Ephrin type-B receptor 6 (EPHB6), Homo sapiens

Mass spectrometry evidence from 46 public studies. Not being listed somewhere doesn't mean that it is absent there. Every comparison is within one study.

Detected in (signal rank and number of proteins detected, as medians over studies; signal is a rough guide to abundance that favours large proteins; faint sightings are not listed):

- urine — rank 570 of 1700 (8 studies, middle half 500 to 650)
- cerebrospinal fluid — rank 640 of 1100 (10 studies, middle half 540 to 740)
- white matter — rank 2200 of 6900 (1 study)
- prefrontal cortex — rank 2600 of 8500 (1 study)
- frontal cortex — rank 2400 of 3700 (1 study)
- substantia nigra — rank 3000 of 5000 (2 studies, 2400 to 3600)
- temporal cortex — rank 3000 of 4800 (2 studies, 2800 to 3200)
- entorhinal cortex — rank 3200 of 4800 (1 study)
- A2780 cells — rank 4100 of 7300 (1 study)
- cerebral cortex — rank 3600 of 5500 (3 studies, 1700 to 3900)
- skin — rank 3600 of 5200 (1 study)
- U2OS cells — rank 5000 of 8700 (1 study)
- embryonic stem cells — rank 5300 of 9000 (1 study)
- embryoid bodies — rank 5600 of 9000 (1 study)
- foreskin fibroblasts — rank 6000 of 9000 (1 study)

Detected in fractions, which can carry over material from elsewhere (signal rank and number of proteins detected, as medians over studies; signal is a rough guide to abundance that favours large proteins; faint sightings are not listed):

- angular gyrus, sarkosyl-insoluble fraction — rank 740 of 7500 (1 study)
- urine, extracellular vesicles — rank 500 of 2800 (2 studies, 460 to 530)

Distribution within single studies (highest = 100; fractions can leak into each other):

- HCC1187 cells 100, HCC70 cells 35, SK-BR-3 cells 33, HCC1937 cells 25, down to LCC2 cells 16
- CCRF-CEM cells 100, PF-382 cells 83, KARPAS-45 cells 73, COG-LL-317 cells 67, down to ALL-PO cells 7
- fractions of neural stem cells: nucleus 100, whole 69, cytosol 22

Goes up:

- serum-free conditioned medium of human HTB94 chondrosarcoma cells; ADAM15 siRNA knockdown vs non-targeting control siRNA: 2× (n=3)
- lysosomes isolated by Lyso-IP from human K562 CRISPRi cells (total lysosomal extract); MYLIP knockdown vs non-targeting control: 1.4× (n=3)
- lysosomes isolated by Lyso-IP from human K562 CRISPRi cells (total lysosomal extract); ATP6V1E1 knockdown vs non-targeting control: 1.5× (n=3)
- human K562 chronic myeloid leukemia cells and their imatinib-resistant derivative ImR; imatinib-resistant ImR vs parental K562, both drug-free: 2.2× (n=4)

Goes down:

- embryoid bodies differentiated from human HS980 embryonic stem cells vs human HS980 embryonic stem cells; embryoid body differentiation vs undifferentiated stem cells: 1.7× (n=3)
- H9 human embryonic stem cells differentiating into induced neurons by NGN2 induction; day 1 vs day 0 of neuronal differentiation: 1.5× (n=2)
- urine of people in living kidney transplantation; recipients 4 weeks after transplantation vs donors before transplantation: 1.5× (n=23)

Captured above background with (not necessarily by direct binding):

- streptavidin pull-downs from human Flp-In T-REx HEK293 cells expressing BirA* fusion proteins, treated with tetracycline and biotin; EPHB6-BirA*-FLAG pull-down vs YFP-BirA*-FLAG control: quantified only in EPHB6 bait (n=3)

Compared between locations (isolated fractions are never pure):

- human neural stem cells; nucleus vs cytosol: 4.3× higher (n=4)

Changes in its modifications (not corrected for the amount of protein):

- Y651 phosphorylation (O15197): human SW620 colorectal carcinoma cells; regorafenib, selumetinib, vemurafenib and GDC-0994 combination vs vehicle: 1.7× lower (n=2)
- Y669 phosphorylation (O15197): human K562 chronic myeloid leukemia cells and their imatinib-resistant derivative ImR; imatinib-resistant ImR vs parental K562, both drug-free: 6.9× higher (n=4)
- Y669 phosphotyrosine (O15197): orthotopic xenograft tumours of human HPAF-II pancreatic cancer cells in NSG mice; ETC-159 (56 h) vs vehicle: 3× higher (n=5)